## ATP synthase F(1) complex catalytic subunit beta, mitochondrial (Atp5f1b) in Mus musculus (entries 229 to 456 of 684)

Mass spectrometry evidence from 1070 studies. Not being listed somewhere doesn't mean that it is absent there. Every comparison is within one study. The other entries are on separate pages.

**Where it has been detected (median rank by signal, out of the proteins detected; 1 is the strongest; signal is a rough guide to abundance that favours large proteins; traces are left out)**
- muscle  rank 42 of 3500 (3 studies, 23 to 45)
- pancreatic cancer organoids  rank 51 of 5100 (1 study)
- back skin  rank 43 of 3600 (1 study)
- glomerular endothelial cells  rank 46 of 4000 (1 study)
- forepaw  rank 43 of 3500 (1 study)
- Hoxb8 progenitor cells  rank 51 of 4800 (1 study)
- sublingual gland  rank 46 of 3900 (1 study)
- immortalized macrophages  rank 44 of 3400 (2 studies, 29 to 58)
- aorta  rank 39 of 2800 (6 studies, 22 to 66)
- mini-oocytes  rank 59 of 6000 (1 study)
- TtT/GF cells  rank 34 of 2000 (1 study)
- bone marrow-derived macrophages  rank 46 of 3600 (13 studies, middle half 35 to 61)
- 3T3-L1 adipocytes  rank 42 of 3000 (1 study)
- activated T cells  rank 37 of 2300 (1 study)
- bone marrow monocytes  rank 50 of 4100 (1 study)
- CT26 cells  rank 36 of 2100 (1 study)
- naive CD8+ T cells  rank 54 of 4700 (2 studies, 41 to 67)
- peritoneal mast cells  rank 54 of 4700 (1 study)
- type II pneumocytes  rank 32 of 1600 (1 study)
- inhibitory forebrain neurons  rank 49 of 3800 (1 study)
- posterior presomitic mesoderm  rank 69 of 7400 (1 study)
- superior mesenteric artery  rank 40 of 2400 (1 study)
- pancreatic cancer cells  rank 70 of 7100 (1 study)
- J774A.1 cells  rank 47 of 3200 (2 studies, 26 to 68)
- paw skin  rank 70 of 6900 (2 studies, 48 to 92)
- midbrain  rank 60 of 5100 (1 study)
- tenocytes  rank 67 of 6200 (1 study)
- adipose tissue  rank 69 of 6500 (1 study)
- calvarial osteoblasts  rank 60 of 4800 (1 study)
- aortic arch  rank 36 of 1700 (3 studies, 23 to 56)
- MPC3 cells  rank 45 of 2500 (1 study)
- spermatogonia  rank 70 of 5900 (2 studies, 14 to 120)
- cultured microglia  rank 76 of 7000 (1 study)
- embryonic fibroblasts  rank 63 of 4800 (26 studies, middle half 42 to 85)
- abscess interface (Mus musculus with Staphylococcus aureus)  rank 43 of 2200 (1 study)
- femur  rank 56 of 3700 (2 studies, 43 to 69)
- neuroblastoma tumor  rank 85 of 8200 (2 studies, 26 to 140)
- tendon  rank 45 of 2300 (3 studies, 39 to 170)
- peritoneal exudate cells  rank 66 of 4700 (1 study)
- alveolar type 2 cells  rank 60 of 3700 (1 study)
- neocortex  rank 72 of 5100 (1 study)
- seminal vesicle  rank 24 of 560 (1 study)
- renal proximal tubule cells  rank 46 of 2000 (1 study)
- MEF cells  rank 74 of 5100 (1 study)
- Hoxb8-derived neutrophils  rank 65 of 3900 (1 study)
- sciatic nerve  rank 78 of 5500 (6 studies, 21 to 890)
- E0771 cells  rank 83 of 6000 (1 study)
- lung tumor-derived cells  rank 46 of 1800 (1 study)
- BMA3.1A7 cells  rank 81 of 5500 (1 study)
- oocytes and preimplantation embryos  rank 56 of 2600 (1 study)
- colonic mucus  rank 43 of 1500 (1 study)
- cortical astrocytes  rank 70 of 3900 (2 studies, 9 to 130)
- Pfa1 cells  rank 72 of 4100 (1 study)
- lymph node T cells  rank 95 of 7000 (1 study)
- embryo  rank 84 of 5400 (2 studies, 44 to 120)
- morula  rank 58 of 2400 (4 studies, 56 to 120)
- kidney abscess (Mus musculus with Staphylococcus aureus)  rank 54 of 2100 (1 study)
- Th2 cells  rank 100 of 7200 (2 studies, 92 to 110)
- intestine  rank 94 of 6000 (4 studies, 34 to 560)
- bone marrow-derived macrophages (Mus musculus with Mycobacterium avium)  rank 56 of 2100 (1 study)
- splenic CD4+ T cells  rank 50 of 1700 (1 study)
- mast cells  rank 99 of 6600 (1 study)
- flexor digitorum brevis muscle  rank 50 of 1700 (1 study)
- small cell lung cancer cells  rank 93 of 5700 (1 study)
- monocytic MDSCs  rank 54 of 1900 (1 study)
- AML12 cells  rank 80 of 4100 (3 studies, 22 to 83)
- germinal vesicle oocytes  rank 77 of 3800 (2 studies, 61 to 93)
- intestinal smooth muscle  rank 39 of 960 (1 study)
- Hoxb8-derived macrophages  rank 91 of 5100 (2 studies, 46 to 140)
- lung tumor  rank 90 of 5000 (2 studies, 22 to 160)
- trachea  rank 46 of 1300 (1 study)
- periodontal ligament  rank 30 of 500 (1 study)
- LLC cells  rank 100 of 5500 (1 study)
- liver sinusoidal endothelial cells  rank 110 of 6500 (1 study)
- prostate  rank 78 of 3100 (2 studies, 66 to 90)
- cecal submucosal edema  rank 65 of 2100 (1 study)
- bone marrow  rank 75 of 2600 (5 studies, 13 to 97)
- rod photoreceptors  rank 48 of 1100 (1 study)
- brown adipose tissue  rank 98 of 4300 (11 studies, middle half 84 to 110)
- NSC-34 cells  rank 120 of 6300 (1 study)
- B16 cells  rank 110 of 5600 (1 study)
- intestinal villus  rank 48 of 1000 (1 study)
- nucleus pulposus  rank 98 of 4300 (1 study)
- skin fibroblasts  rank 110 of 5400 (1 study)
- skin  rank 80 of 2600 (4 studies, 38 to 92)
- 1-cell embryo  rank 70 of 2000 (2 studies, 65 to 75)
- intestinal juice  rank 30 of 360 (1 study)
- intestinal dendritic cells  rank 38 of 580 (1 study)
- full-grown oocytes  rank 90 of 3200 (2 studies, 84 to 95)
- T cells  rank 110 of 5100 (4 studies, 24 to 130)
- 2-cell embryo  rank 69 of 1800 (2 studies, 53 to 85)
- late 2-cell embryo  rank 120 of 5200 (2 studies, 100 to 130)
- ear dermis  rank 72 of 2000 (1 study)
- induced regulatory T cells  rank 100 of 3800 (1 study)
- late 1-cell embryo  rank 120 of 5200 (2 studies, 110 to 130)
- 8-cell embryo  rank 74 of 1900 (4 studies, 54 to 140)
- humerus  rank 27 of 240 (1 study)
- immortalized bone marrow-derived macrophages  rank 120 of 4400 (5 studies, 18 to 140)
- MH22a cells  rank 140 of 6300 (1 study)
- oocytes  rank 80 of 2000 (7 studies, 9 to 140)
- blood basophils  rank 110 of 3700 (1 study)
- bone marrow myeloid cells  rank 32 of 300 (1 study)
- CGR8 cells  rank 150 of 6000 (1 study)
- bone marrow stromal cells  rank 54 of 800 (1 study)
- carotid artery  rank 33 of 300 (1 study)
- lung neutrophils  rank 120 of 4000 (2 studies, 100 to 140)
- lens  rank 110 of 3100 (2 studies, 97 to 120)
- Hoxb8-FL cells  rank 99 of 2600 (1 study)
- 4-cell embryo  rank 80 of 1700 (4 studies, 57 to 140)
- metaphase II oocytes  rank 79 of 1600 (1 study)
- bone marrow neutrophils  rank 120 of 3700 (4 studies, 31 to 160)
- cornea  rank 62 of 1000 (2 studies, 51 to 73)
- N9 microglia  rank 160 of 6300 (1 study)
- neural progenitor cells  rank 97 of 2400 (3 studies, 23 to 160)
- Paneth cells  rank 140 of 4600 (1 study)
- RIL-175 cells  rank 89 of 1900 (1 study)
- MC3T3 cells  rank 46 of 480 (1 study)
- back skin dermis  rank 94 of 1900 (1 study)
- intestinal crypts  rank 130 of 3800 (2 studies, 54 to 210)
- B16-F10 cells  rank 190 of 7400 (1 study)
- MII oocytes  rank 140 of 3800 (4 studies, 62 to 160)
- feces (microbial community with Mus musculus)  rank 50 of 500 (4 studies, 29 to 71)
- Paneth cells (Mus musculus with Salmonella enterica)  rank 150 of 4600 (1 study)
- colon contents  rank 13 of 32 (1 study)
- cortical projection neurons  rank 95 of 1400 (1 study)
- Pfa1 embryonic fibroblasts  rank 110 of 1900 (1 study)
- cornea (Mus musculus with Homo sapiens)  rank 77 of 830 (1 study)
- RAW264.7 cells (Mus musculus with Streptococcus suis)  rank 140 of 2800 (1 study)
- pancreas  rank 84 of 960 (5 studies, 18 to 130)
- reticulocytes  rank 120 of 2000 (1 study)
- J774A.1 cells (Mus musculus with Mycobacterium smegmatis)  rank 59 of 430 (1 study)
- podocytes  rank 210 of 5500 (2 studies, 35 to 390)
- cancer-associated fibroblasts  rank 220 of 5500 (1 study)
- mammary tumor cells  rank 160 of 2800 (2 studies, 32 to 300)
- myeloid-derived suppressor cells  rank 58 of 340 (1 study)
- bone marrow inflammatory monocytes  rank 300 of 6700 (1 study)
- blood myeloid cells  rank 290 of 6000 (1 study)
- somatosensory cortex  rank 66 of 250 (1 study)
- cecal contents (microbial community with Mus musculus)  rank 190 of 1800 (1 study)
- intestinal crypt (Paneth cell-enriched)  rank 150 of 1000 (1 study)
- J774A.1 macrophages  rank 47 of 98 (1 study)
- urinary catheter (Mus musculus with Enterococcus faecalis)  rank 59 of 140 (1 study)
- C2C12 myoblasts  rank 210 of 1700 (1 study)
- urine  rank 220 of 1300 (2 studies, 200 to 250)
- dendritic cells  rank 140 of 560 (1 study)
- oral lavage  rank 91 of 200 (1 study)
- saliva  rank 360 of 2700 (1 study)
- bronchoalveolar lavage fluid  rank 330 of 1900 (2 studies, 160 to 510)
- hippocampal graft (Homo sapiens with Mus musculus)  rank 780 of 7600 (1 study)
- bloodstream-form parasites (Trypanosoma brucei brucei with Mus musculus)  rank 760 of 5300 (1 study)
- tear fluid  rank 380 of 1300 (2 studies, 280 to 480)
- synovial fluid  rank 470 of 2000 (1 study)
- peripheral nerve  rank 710 of 2900 (1 study)
- lens fiber cells  rank 650 of 2300 (1 study)
- feces  rank 450 of 990 (1 study)
- blood plasma  rank 510 of 900 (4 studies, 350 to 1400)
- cerebrospinal fluid  rank 840 of 1800 (3 studies, 35 to 1200)
- mammary xenograft tumor (Homo sapiens with Mus musculus)  rank 5400 of 8100 (1 study)

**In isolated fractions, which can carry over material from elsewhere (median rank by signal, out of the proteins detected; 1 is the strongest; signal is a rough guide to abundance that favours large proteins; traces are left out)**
- brain, mitochondria  rank 1 of 2400 (3 studies, 1 to 3)
- kidney tubular epithelial cells, mitochondria  rank 1 of 1400 (1 study)
- cerebellar neurons, axons  rank 1 of 1100 (1 study)
- heart, mitochondria  rank 1 of 890 (16 studies, middle half 1 to 2)
- prefrontal cortex, synaptic membranes  rank 2 of 3100 (1 study)
- intestinal organoids, mitochondria  rank 2 of 2700 (1 study)
- heart, membranes  rank 2 of 3800 (2 studies, 2 to 3)
- kidney, extracted fraction  rank 2 of 2300 (1 study)
- primary hepatocytes, insoluble fraction  rank 2 of 2200 (1 study)
- kidney, mitochondria  rank 2 of 1100 (2 studies, 1 to 2)
- GT1-7 cells, light organelle pellet  rank 3 of 3500 (1 study)
- bone marrow, membranes  rank 5 of 8500 (1 study)
- brain, mitochondrial-derived vesicles  rank 1 of 330 (1 study)
- hippocampus, P2 membrane fraction  rank 3 of 2900 (1 study)
- kidney, nuclear extract  rank 5 of 7200 (1 study)
- striatum, synaptic mitochondria  rank 2 of 1000 (1 study)
- brain, membranes  rank 4 of 3700 (4 studies, 1 to 12)
- inferior colliculus, synaptosome-enriched P2 fraction  rank 5 of 4700 (1 study)
- hippocampus, synaptic membranes  rank 4 of 2900 (1 study)
- synaptosomes  rank 4 of 2300 (2 studies, 2 to 6)
- small intestinal epithelial cells, membranes  rank 7 of 6400 (1 study)
- cortical neuron soma, soma  rank 7 of 5800 (1 study)
- striatum, synaptosomes  rank 7 of 4300 (2 studies, 2 to 12)
- cerebral cortex, synaptoneurosomes  rank 8 of 5500 (2 studies, 2 to 14)
- retina photoreceptor segments, photoreceptor segments  rank 6 of 3000 (1 study)
- skeletal muscle, mitochondria  rank 2 of 340 (3 studies, 1 to 2)
- hippocampus, synaptosomes  rank 7 of 3900 (6 studies, 2 to 18)
- mesothelial cells, membranes  rank 9 of 6000 (1 study)
- pancreas, soluble fraction  rank 8 of 4000 (1 study)
- cerebellum, synaptic membranes  rank 7 of 3000 (1 study)
- frontal cortex, synaptosomes  rank 7 of 3000 (1 study)
- GT1-7 cells, mitochondria  rank 8 of 3400 (1 study)
- striatum synaptosomes, synaptosomes  rank 7 of 2500 (1 study)
- brain, synaptic vesicles  rank 8 of 3100 (1 study)
- hepatic stellate cells, membranes  rank 9 of 3900 (1 study)
- heart left ventricle, soluble fraction  rank 9 of 3800 (1 study)
- liver, cytoplasm  rank 12 of 6600 (1 study)
- cortical neurons, axons  rank 5 of 1100 (1 study)
- cerebral cortex, synaptosomes  rank 12 of 6400 (2 studies, 7 to 18)
- hippocampus, FACS-sorted mossy fiber synaptosomes  rank 8 of 2400 (1 study)
- brain, synaptosomes  rank 7 of 1800 (1 study)
- brain, synaptoneurosomes  rank 11 of 4300 (1 study)
- liver, mitochondria  rank 7 of 1600 (9 studies, middle half 3 to 8)
- brown adipocytes, mitochondria  rank 10 of 3200 (1 study)
- embryonic fibroblasts, membranes  rank 11 of 3700 (1 study)
- heart, decellularized extracellular matrix  rank 10 of 2600 (1 study)
- brain and spinal cord, myelin  rank 13 of 4400 (1 study)
- splenic dendritic cells, intracellular compartment  rank 8 of 1500 (1 study)
- striatum, synaptic membranes  rank 11 of 2700 (2 studies, 8 to 14)
- forebrain, integral membranes  rank 11 of 1900 (1 study)
- skeletal muscle, soluble fraction  rank 14 of 3100 (1 study)
- liver, membranes  rank 15 of 3500 (1 study)
- liver, nuclear extract  rank 21 of 6500 (1 study)
- C2C12 cells, cytoplasm  rank 23 of 6900 (1 study)
- striatum, crude synaptosomes  rank 8 of 830 (1 study)
- brain, amyloid plaques  rank 7 of 610 (1 study)
- skeletal muscle, integral membranes  rank 10 of 1100 (1 study)
- bone marrow-derived dendritic cells, phagosomes  rank 15 of 2300 (1 study)
- cerebral cortex, synaptic fraction  rank 13 of 1700 (1 study)
- triceps brachii muscle, soluble fraction  rank 9 of 720 (1 study)
- brain microvessels, microvascular fragments  rank 36 of 9100 (1 study)
- gastrocnemius muscle, soluble fraction  rank 25 of 4300 (1 study)
- primary myoblasts, cytoplasm  rank 26 of 3800 (1 study)
- spinal cord, insoluble fraction  rank 28 of 3800 (1 study)
- retina, membranes  rank 24 of 2600 (2 studies, 6 to 43)
- kidney, decellularized extracellular matrix  rank 5 of 110 (1 study)
- sciatic nerve, myelin  rank 16 of 1000 (1 study)
- cortical neuron neurites, neurites  rank 36 of 4500 (1 study)
- Neuro-2a cells, soluble fraction  rank 19 of 1300 (1 study)
- liver, extracellular vesicles  rank 20 of 1400 (1 study)